Title: rpsU 30S ribosomal protein S21 in Acinetobacter baumannii [D0C5Q3]

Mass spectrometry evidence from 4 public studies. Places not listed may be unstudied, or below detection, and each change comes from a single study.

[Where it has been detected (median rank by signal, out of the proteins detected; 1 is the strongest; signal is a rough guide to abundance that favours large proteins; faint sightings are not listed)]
cultured cells: #300 of 1800 (3 studies, 120 to 330)

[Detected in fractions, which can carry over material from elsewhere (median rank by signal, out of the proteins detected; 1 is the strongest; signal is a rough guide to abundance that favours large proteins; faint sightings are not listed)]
cultured cells, culture medium: #200 of 820 (1 study)

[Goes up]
xanthocillin X vs DMSO — Acinetobacter baumannii ATCC 19606 cells — 1.7-fold (n=4)
lyophilized vs flash-frozen cell pellets before bead-beating — cultured Acinetobacter baumannii multi-drug resistant environmental strain AB472 cells grown in LB broth — 4.5-fold (n=5)